## Caskin1 – Caskin-1 in Mus musculus

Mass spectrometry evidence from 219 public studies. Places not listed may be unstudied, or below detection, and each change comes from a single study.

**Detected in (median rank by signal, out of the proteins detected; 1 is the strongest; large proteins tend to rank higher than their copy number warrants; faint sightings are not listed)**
- ventral tegmental area	no. 340 of 3200 (1 study)
- prefrontal cortex	no. 450 of 5600 (4 studies, 320 to 620)
- midbrain	no. 570 of 5100 (1 study)
- primary neurons	no. 900 of 9200 (1 study)
- thalamus	no. 680 of 5200 (2 studies, 340 to 1000)
- cultured hippocampal neurons	no. 650 of 4400 (1 study)
- cerebral cortex	no. 690 of 4500 (15 studies, middle half 560 to 1200)
- corpus callosum	no. 750 of 5100 (2 studies, 610 to 890)
- spinal cord	no. 610 of 3300 (5 studies, 540 to 1200)
- striatum	no. 780 of 4700 (11 studies, middle half 650 to 1000)
- brain	no. 770 of 4400 (46 studies, middle half 420 to 1200)
- hippocampus	no. 750 of 4100 (45 studies, middle half 570 to 1100)
- medial prefrontal cortex	no. 580 of 2400 (1 study)
- frontal cortex	no. 950 of 5400 (2 studies, 810 to 1100)
- forebrain	no. 960 of 4700 (2 studies, 690 to 1200)
- retina	no. 1000 of 4500 (12 studies, middle half 790 to 1600)
- brainstem	no. 1100 of 5000 (2 studies)
- hypothalamus	no. 920 of 3600 (10 studies, middle half 660 to 1200)
- neural retina	no. 1400 of 6200 (2 studies, 860 to 1900)
- cortex	no. 890 of 2500 (5 studies, 360 to 1600)
- olfactory bulb	no. 1100 of 3600 (3 studies, 360 to 1200)
- cerebellum	no. 1000 of 3400 (13 studies, middle half 880 to 1300)
- mixed forebrain culture	no. 1100 of 3300 (1 study)
- dentate gyrus	no. 1100 of 3800 (2 studies, 1000 to 1300)
- Purkinje cells	no. 960 of 2600 (1 study)
- motor cortex	no. 860 of 2100 (1 study)
- hippocampal neurons	no. 1700 of 7300 (2 studies, 1300 to 2100)
- astrocytes	no. 1600 of 6200 (1 study)
- nucleus accumbens	no. 960 of 1700 (4 studies, 900 to 1000)
- cortical neurons	no. 1800 of 5500 (6 studies, 810 to 2900)
- medial forebrain bundle	no. 970 of 1500 (1 study)
- cortical neurons (Mus musculus with West Nile virus)	no. 1800 of 4800 (1 study)
- hippocampal CA pyramidal cell layer	no. 1600 of 3800 (1 study)
- dentate gyrus granule cell layer	no. 1900 of 3700 (1 study)
- cortico-hippocampal neurons	no. 1900 of 3800 (1 study)
- brain endothelial cells	no. 2500 of 6400 (2 studies, 840 to 4200)
- dorsal root ganglion	no. 3200 of 7900 (3 studies, 1800 to 3900)
- cortical cultures (Mus musculus with Human alphaherpesvirus 1)	no. 2300 of 4100 (1 study)
- testis	no. 3700 of 8900 (2 studies)
- circle of Willis	no. 2600 of 4000 (1 study)
- hippocampal graft (Homo sapiens with Mus musculus)	no. 3800 of 7600 (1 study)
- sciatic nerve	no. 4400 of 7000 (3 studies, 4000 to 4700)

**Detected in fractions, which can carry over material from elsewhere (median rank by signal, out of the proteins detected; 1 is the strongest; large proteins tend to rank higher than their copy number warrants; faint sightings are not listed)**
- brain, membranes	no. 240 of 3900 (3 studies, 220 to 700)
- cerebral cortex, synaptoneurosomes	no. 300 of 5500 (2 studies, 200 to 400)
- hippocampus, FACS-sorted mossy fiber synaptosomes	no. 200 of 2400 (1 study)
- brain, synaptoneurosomes	no. 350 of 4300 (1 study)
- hippocampus, autophagic vesicles	no. 260 of 1800 (1 study)
- hippocampus, P2 membrane fraction	no. 350 of 2900 (1 study)
- striatum synaptosomes, synaptosomes	no. 410 of 2500 (1 study)
- hippocampus, synaptosomes	no. 570 of 3900 (6 studies, 310 to 1400)
- brain, synaptic vesicles	no. 510 of 3100 (1 study)
- cerebral cortex, synaptic fraction	no. 390 of 1700 (1 study)
- synaptosomes	no. 530 of 3000 (1 study)
- spinal cord, insoluble fraction	no. 610 of 3800 (1 study)
- brain, synaptosomes	no. 420 of 1800 (1 study)
- cerebral cortex, synaptosomes	no. 860 of 6400 (2 studies, 460 to 1300)
- brain, mitochondria	no. 620 of 2700 (2 studies, 570 to 660)
- striatum, synaptosomes	no. 1100 of 7800 (1 study)
- forebrain excitatory neurons, nucleus	no. 610 of 2100 (1 study)
- hippocampus, synaptic membranes	no. 740 of 2900 (1 study)
- cerebellum, synaptic membranes	no. 790 of 3000 (1 study)
- frontal cortex, synaptosomes	no. 760 of 2800 (1 study)
- striatum, synaptic membranes	no. 810 of 3000 (1 study)
- inferior colliculus, synaptosome-enriched P2 fraction	no. 1100 of 4700 (1 study)
- prefrontal cortex, synaptic membranes	no. 910 of 3100 (1 study)
- hippocampus, cytosol	no. 1800 of 7800 (1 study)
- cerebral cortex, cytosol	no. 2100 of 8200 (1 study)

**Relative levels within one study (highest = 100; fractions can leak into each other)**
- brain 100, kidney 17, liver 16
- brain 100, liver 24, kidney 22
- brain 100, stomach 5, large intestine 3
- dorsal spinal cord 100, dorsal root ganglion 35, sciatic nerve 20

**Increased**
- 8-cell embryo vs 4-cell embryo [mouse oocytes and preimplantation embryos]: quantified only in 8-cell (n=3)
- 4 weeks vs 1 week of age [brain of C57BL/6J mice]: 1.6x (n=9)
- P0 vs E17 [neocortex lysate of CD-1 mice]: 1.9x (n=3)
- 4 weeks vs 1 week of age [spleen of C57BL/6J mice]: 2.9x (n=10)

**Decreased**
- heterozygous Chchd10 mutant knock-in vs wild type [heart tissue of mice]: 1.4x (n=4)
- 24 h 2D culture of primary hepatocytes vs whole liver [primary hepatocytes isolated from liver of adult male C57BL/6NTac mice and 2D-cultured vs liver of adult male C57BL/6NTac mice]: quantified only in Liver (n=8)
- spared nerve injury vs sham surgery, 14 days after [sciatic nerve of 4-week-old male mice]: 1.6x (n=6)

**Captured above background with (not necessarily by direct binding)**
- astrocyte TurboID pull-down vs tdTomato control pull-down, both PBS-injected [streptavidin pull-downs of biotinylated proteins from cortex of adult mice with astrocyte-specific AAV expression]: 2.8x (n=3)
- astrocyte TurboID pull-down vs tdTomato control pull-down, both LPS-injected [streptavidin pull-downs of biotinylated proteins from cortex of adult mice with astrocyte-specific AAV expression]: 4.2x (n=3)
- TH-Cre;Rosa26-TurboID biotinylated-protein pull-down vs wild-type without TurboID [streptavidin pull-downs from brainstem of adult mice]: 2.4x (n=3)
- anti-α1 IP vs anti-Gria2/3 control IP [immunoprecipitates from mouse olfactory bulb extract]: 2.1x (n=4)
- Advillin-Cre TurboID vs Cre-negative control, both given biotin water [streptavidin pull-downs from plantar paw skin of adult mice fed biotin water]: quantified only in TurboID peripheral terminals (n=9)
- PSD-targeted TurboID vs no TurboID [streptavidin pull-downs from somatosensory cortex of Tlx3-Cre mice (layer 5 IT neurons)]: 2.3x (n=2)
- PSD-targeted TurboID vs no TurboID [streptavidin pull-downs from somatosensory cortex of Sim1-Cre mice (layer 5 PT neurons)]: 2.4x (n=2)
- APEX2 labeling vs APEX2-negative control [streptavidin pull-downs from striatum of adult mice with APEX2 expressed in dopaminergic neurons]: quantified only in Str APEX2 (n=4)

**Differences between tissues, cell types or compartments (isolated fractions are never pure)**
- brain capillary fraction vs whole brain lysate [Mus musculus]: 1.7x lower (n=4)
- isolated brain endothelial cells vs full brain tissue [Mus musculus]: 2.6x lower (n=4)
- dorsal spinal cord vs dorsal root ganglia [Mus musculus]: 2.9x higher (n=6)
- kidney vs brain [Mus musculus]: 6x lower (n=2)
- kidney vs brain [Mus musculus]: 4.7x lower (n=2)
- liver vs brain [Mus musculus]: 6.1x lower (n=2)
- liver vs brain [Mus musculus]: 4.3x lower (n=2)

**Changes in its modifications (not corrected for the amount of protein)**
- S1036 phosphorylation (Q6P9K8): TrkC D240A;D242A knock-in vs wild type [cortex of 4-6 week-old mice]: 1.5x lower (n=4)
- S1244 phosphorylation (Q6P9K8): high KCl (56 mM, 5 min) vs low KCl (5.6 mM, 5 min) [cultured hippocampal neurons from mouse embryos (DIV21)]: 2x lower (n=4)
- S1401 phosphorylation (Q6P9K8): high KCl (56 mM, 5 min) vs low KCl (5.6 mM, 5 min) [cultured hippocampal neurons from mouse embryos (DIV21)]: 1.4x higher (n=4)
- S1402 phosphorylation (Q6P9K8): high KCl (56 mM, 5 min) vs low KCl (5.6 mM, 5 min) [cultured hippocampal neurons from mouse embryos (DIV21)]: 1.4x higher (n=4)
- S390 phosphorylation (Q6P9K8): TrkC D240A;D242A knock-in vs wild type [cortex of 4-6 week-old mice]: 1.4x higher (n=4)
- S428 phosphorylation (Q6P9K8): pilocarpine-induced status epilepticus vs mock treatment, both 24 h after, diazepam given to both [hippocampus of adult male C57BL/6N mice]: 1.3x lower (n=4)
- S432 phosphorylation (Q6P9K8): high KCl (56 mM, 5 min) vs low KCl (5.6 mM, 5 min) [cultured hippocampal neurons from mouse embryos (DIV21)]: 1.3x lower (n=4)
- S728 phosphorylation (Q6P9K8): high KCl (56 mM, 5 min) vs low KCl (5.6 mM, 5 min) [cultured hippocampal neurons from mouse embryos (DIV21)]: 1.9x lower (n=4)
- S791 phosphorylation (Q6P9K8): high KCl (56 mM, 5 min) vs low KCl (5.6 mM, 5 min) [cultured hippocampal neurons from mouse embryos (DIV21)]: 1.3x lower (n=4)
- S828 phosphorylation (Q6P9K8): pilocarpine-induced status epilepticus vs mock treatment, both 4 h after, diazepam given to both [hippocampus of adult male C57BL/6N mice]: 1.5x higher (n=4)
- S828 phosphorylation (Q6P9K8): pilocarpine-induced status epilepticus vs mock treatment, both 24 h after, diazepam given to both [hippocampus of adult male C57BL/6N mice]: 1.5x higher (n=4)
- S884 phosphorylation (Q6P9K8): high KCl (56 mM, 5 min) vs low KCl (5.6 mM, 5 min) [cultured hippocampal neurons from mouse embryos (DIV21)]: 1.8x lower (n=4)
- S891 phosphorylation (Q6P9K8): high KCl (56 mM, 5 min) vs low KCl (5.6 mM, 5 min) [cultured hippocampal neurons from mouse embryos (DIV21)]: 1.3x lower (n=4)
- S891 and/or S893 phosphorylation (Q6P9K8): P301S (PS19) tauopathy model vs wild type [brain (anterior left hemisphere) of mice]: 1.9x higher (n=4)
- S921 phosphorylation (Q6P9K8): pilocarpine-induced status epilepticus vs mock treatment, both 4 h after, diazepam given to both [hippocampus of adult male C57BL/6N mice]: 1.6x lower (n=4)
- T1125 phosphorylation (Q6P9K8): TrkC D240A;D242A knock-in vs wild type [cortex of 4-6 week-old mice]: 1.4x higher (n=4)
- T779 phosphorylation (Q6P9K8): TrkC D240A;D242A knock-in vs wild type [cortex of 4-6 week-old mice]: 1.3x lower (n=4)